# Acetyltransferase, GNAT family (PP_2583) in Pseudomonas putida

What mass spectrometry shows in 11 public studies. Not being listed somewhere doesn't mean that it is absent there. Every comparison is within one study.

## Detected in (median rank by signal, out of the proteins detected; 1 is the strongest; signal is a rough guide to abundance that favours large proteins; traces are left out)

cultured cells  #1300 of 2100 (10 studies, middle half 1100 to 1300)

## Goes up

Pseudomonas putida KT2440 cells in early exponential growth; 0.2 mM NaF vs no NaF in crcB deletion: 1.6-fold (n=3)

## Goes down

Pseudomonas putida KT2440 wild-type strain cultures; acetate vs glucose as carbon source: 3.1-fold (n=3)